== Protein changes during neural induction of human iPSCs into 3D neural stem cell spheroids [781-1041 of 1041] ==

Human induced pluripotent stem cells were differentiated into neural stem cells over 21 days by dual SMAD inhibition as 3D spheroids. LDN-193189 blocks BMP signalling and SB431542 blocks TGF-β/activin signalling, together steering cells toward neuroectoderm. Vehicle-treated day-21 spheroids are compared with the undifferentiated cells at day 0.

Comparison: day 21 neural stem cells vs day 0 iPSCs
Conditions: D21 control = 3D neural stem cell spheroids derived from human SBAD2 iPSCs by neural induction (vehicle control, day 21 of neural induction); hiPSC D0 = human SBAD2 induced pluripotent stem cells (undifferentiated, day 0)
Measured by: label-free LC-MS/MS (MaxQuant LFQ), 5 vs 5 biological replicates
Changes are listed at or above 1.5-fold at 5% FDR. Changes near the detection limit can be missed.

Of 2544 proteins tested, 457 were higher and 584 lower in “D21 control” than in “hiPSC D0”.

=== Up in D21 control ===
symbol,fold_change,same_direction_in
ALDH7A1,1.7-fold,5/5
RAI14,1.7-fold,5/5
HINT1,1.7-fold,5/5
CEP170,1.7-fold,5/5
SGTA,1.7-fold,5/5
GBE1,1.7-fold,5/5
SKIC8,1.7-fold,5/5
NRAS,1.6-fold,5/5
PFDN1,1.6-fold,5/5
DNAJB1,1.6-fold,5/5
RTN3,1.6-fold,5/5
SCRIB,1.6-fold,5/5
SRP9,1.6-fold,5/5
AIP,1.6-fold,5/5
ADNP,1.6-fold,5/5
TIPRL,1.6-fold,5/5
RBM3,1.6-fold,5/5
HACD3,1.6-fold,5/5
FDXR,1.6-fold,5/5
TLN2,1.6-fold,5/5
DYNC1LI1,1.6-fold,5/5
HIBCH,1.6-fold,5/5
NSFL1C,1.6-fold,5/5
SNX3,1.6-fold,5/5
NCKAP1,1.6-fold,5/5
SAE1,1.6-fold,5/5
NDUFB9,1.6-fold,5/5
PKM,1.6-fold,5/5
EIF2B1,1.6-fold,5/5
ELAVL1,1.6-fold,5/5
FLOT1,1.6-fold,5/5
STAT5B/STAT5A,1.6-fold,5/5
MOGS,1.6-fold,5/5
MAPRE2,1.6-fold,5/5
PSMF1,1.6-fold,5/5
NPEPPS,1.6-fold,5/5
SRSF9,1.6-fold,5/5
SCP2,1.6-fold,5/5
TLE1,1.6-fold,5/5
UHRF1,1.6-fold,5/5
POFUT1,1.6-fold,5/5
OSBPL8,1.6-fold,5/5
RTCB,1.6-fold,5/5
AGO1,1.6-fold,3/3
CHMP1A,1.6-fold,5/5
SMARCE1,1.6-fold,5/5
NDRG3,1.6-fold,5/5
COPS4,1.6-fold,5/5
TKFC,1.6-fold,5/5
CORO1A,1.6-fold,5/5
VBP1,1.6-fold,5/5
POLD3,1.6-fold,5/5
TUBG1/TUBG2,1.6-fold,5/5
ACTL6A,1.6-fold,5/5
LIN28B,1.6-fold,5/5
RAB2A,1.6-fold,5/5
HADH,1.6-fold,5/5
NELFE,1.6-fold,5/5
ARF5,1.6-fold,5/5
HNRNPD,1.6-fold,5/5
ZMYM4,1.6-fold,5/5
GPC3,1.6-fold,5/5
RABGAP1,1.5-fold,5/5
UBQLN2,1.5-fold,5/5
KHSRP,1.5-fold,5/5
RPA1,1.5-fold,5/5
GANAB,1.5-fold,5/5
FH,1.5-fold,5/5
PSAP,1.5-fold,5/5
RAC1/RAC2,1.5-fold,5/5
NPC2,1.5-fold,5/5
DCAF7,1.5-fold,5/5
HDGFL2,1.5-fold,5/5
HNRNPA0,1.5-fold,5/5
MCRIP1,1.5-fold,4/4
XRCC1,1.5-fold,5/5
YWHAZ,1.5-fold,5/5
DTYMK,1.5-fold,5/5
YWHAE,1.5-fold,5/5
TSG101,1.5-fold,5/5
VAPB,1.5-fold,5/5
GBF1,1.5-fold,4/4
PDS5A,1.5-fold,5/5
PRPF19,1.5-fold,5/5
UGGT1,1.5-fold,5/5
COPS6,1.5-fold,5/5
CTTNBP2NL,1.5-fold,4/4
BRK1,1.5-fold,5/5
MAP1LC3B2/MAP1LC3B,1.5-fold,3/3
MAT2B,1.5-fold,5/5
TTC38,1.5-fold,5/5
ARPC1A,1.5-fold,5/5
GATAD2B,1.5-fold,5/5
STAG2,1.5-fold,3/3
GPX4,1.5-fold,5/5
DYNC1I2,1.5-fold,5/5
PPP4R1,1.5-fold,5/5

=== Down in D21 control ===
symbol,fold_change,same_direction_in
MRPL11,1.8-fold,5/5
APRT,1.8-fold,5/5
MAP4,1.8-fold,5/5
GEMIN4,1.8-fold,2/2
USO1,1.8-fold,5/5
RPL36AL/RPL36A,1.8-fold,2/2
VRK1,1.8-fold,2/2
YARS1,1.8-fold,5/5
TWF2,1.8-fold,5/5
MT-CO2,1.8-fold,5/5
AARS1,1.8-fold,5/5
RPS15A,1.8-fold,5/5
SSR1,1.8-fold,5/5
DNASE2,1.8-fold,3/3
EIF4G1,1.8-fold,5/5
ATP1B3,1.8-fold,5/5
PSPH,1.8-fold,5/5
TMA7,1.8-fold,5/5
CSDE1,1.8-fold,5/5
ADSL,1.8-fold,5/5
EIF4A1,1.8-fold,5/5
SLC25A6,1.8-fold,5/5
ADI1,1.8-fold,3/3
TEX10,1.8-fold,5/5
PTMA,1.7-fold,5/5
TUBB6,1.7-fold,5/5
PEPD,1.7-fold,5/5
SEC61B,1.7-fold,5/5
EEF2,1.7-fold,5/5
NT5DC1,1.7-fold,2/2
ATAD3A,1.7-fold,5/5
DNMT1,1.7-fold,5/5
MRPL39,1.7-fold,5/5
FAU,1.7-fold,5/5
CLPX,1.7-fold,4/4
FADS2,1.7-fold,5/5
TIMM13,1.7-fold,5/5
UBR4,1.7-fold,5/5
MRPL19,1.7-fold,5/5
RPLP2,1.7-fold,5/5
FBL,1.7-fold,5/5
LAS1L,1.7-fold,5/5
GFPT1,1.7-fold,5/5
HSD17B4,1.7-fold,5/5
RPS26/RPS26P11,1.7-fold,5/5
GART,1.7-fold,5/5
SERPINH1,1.7-fold,5/5
NOP56,1.7-fold,5/5
RPL11,1.7-fold,5/5
FDFT1,1.7-fold,5/5
CCDC6,1.7-fold,5/5
RPS17,1.7-fold,5/5
ATP1A1,1.7-fold,5/5
GEMIN5,1.7-fold,5/5
PTCD3,1.7-fold,5/5
GPX8,1.7-fold,2/2
MTREX,1.7-fold,5/5
COX5A,1.7-fold,5/5
SLTM,1.7-fold,5/5
ATP6V1C1,1.7-fold,5/5
LONP1,1.7-fold,5/5
NHERF1,1.7-fold,5/5
TIAL1,1.7-fold,5/5
MRPL49,1.7-fold,5/5
NDUFA12,1.7-fold,4/4
MTAP,1.7-fold,5/5
EIF3K,1.7-fold,5/5
HSPBP1,1.7-fold,2/2
WDR74,1.7-fold,2/2
MARS1,1.7-fold,5/5
RPL22,1.7-fold,5/5
SARS2,1.7-fold,5/5
UNG,1.6-fold,2/2
PDCL3,1.6-fold,4/4
TTLL12,1.6-fold,5/5
ERP29,1.6-fold,5/5
RPLP1,1.6-fold,5/5
SPTBN1,1.6-fold,5/5
G3BP1,1.6-fold,5/5
TBCA,1.6-fold,5/5
SMARCAD1,1.6-fold,3/3
PABPC1,1.6-fold,5/5
ADSS2,1.6-fold,5/5
SHMT2,1.6-fold,5/5
HSP90AB1,1.6-fold,5/5
RPS7,1.6-fold,5/5
PARN,1.6-fold,2/2
NCL,1.6-fold,5/5
LARS2,1.6-fold,4/4
CLINT1,1.6-fold,5/5
LTA4H,1.6-fold,5/5
RPS27,1.6-fold,5/5
EIF2A,1.6-fold,5/5
YBX1,1.6-fold,5/5
TNKS1BP1,1.6-fold,5/5
BYSL,1.6-fold,3/3
TJP1,1.6-fold,5/5
MRPS28,1.6-fold,3/3
LRPAP1,1.6-fold,5/5
COX4I1,1.6-fold,5/5
MRPS6,1.6-fold,4/4
MRPL12,1.6-fold,5/5
IPO4,1.6-fold,5/5
ARFGEF1,1.6-fold,2/2
CAPN1,1.6-fold,5/5
NUP153,1.6-fold,5/5
CHORDC1,1.6-fold,5/5
RPS21,1.6-fold,5/5
NASP,1.6-fold,5/5
CASP3,1.6-fold,5/5
HSD17B12,1.6-fold,5/5
NME1,1.6-fold,5/5
NGDN,1.6-fold,3/3
RPSA,1.6-fold,5/5
EIF3B,1.6-fold,5/5
EIF3G,1.6-fold,5/5
TPP2,1.6-fold,5/5
RPS27A/UBB/UBC,1.6-fold,5/5
RPS3,1.6-fold,5/5
DHX36,1.6-fold,4/4
NOP58,1.6-fold,5/5
SSR4,1.6-fold,4/4
DRG1,1.6-fold,5/5
RANBP2,1.6-fold,5/5
HLA-A,1.6-fold,2/2
ATF7IP,1.6-fold,2/2
TIMM50,1.6-fold,5/5
TOMM22,1.6-fold,5/5
SCAMP3,1.6-fold,5/5
PDIA4,1.6-fold,5/5
TPX2,1.6-fold,2/2
KIF2C,1.6-fold,3/3
RPS20,1.6-fold,5/5
NDUFAB1,1.5-fold,5/5
STAT3,1.5-fold,5/5
PDPR,1.5-fold,4/4
ZC3H15,1.5-fold,5/5
TOMM6,1.5-fold,5/5
SRPK1,1.5-fold,5/5
EIF3A,1.5-fold,5/5
HPRT1,1.5-fold,5/5
LARS1,1.5-fold,5/5
CCDC168,1.5-fold,2/2
EIF3E,1.5-fold,5/5
IPO11,1.5-fold,3/3
TM9SF2,1.5-fold,5/5
TXNDC12,1.5-fold,5/5
EMC1,1.5-fold,5/5
SEC61A1,1.5-fold,5/5
SEPTIN10,1.5-fold,5/5
TRANK1,1.5-fold,5/5
EIF3C/EIF3CL,1.5-fold,5/5
PFAS,1.5-fold,5/5
PALS2,1.5-fold,5/5
PGAM5,1.5-fold,5/5
TOR1AIP1,1.5-fold,5/5
SPAG7,1.5-fold,5/5
ATL2,1.5-fold,5/5
CRTAP,1.5-fold,5/5
TTC1,1.5-fold,5/5
MRPL37,1.5-fold,4/4
EBP,1.5-fold,5/5
AHSA1,1.5-fold,5/5
NTMT1,1.5-fold,5/5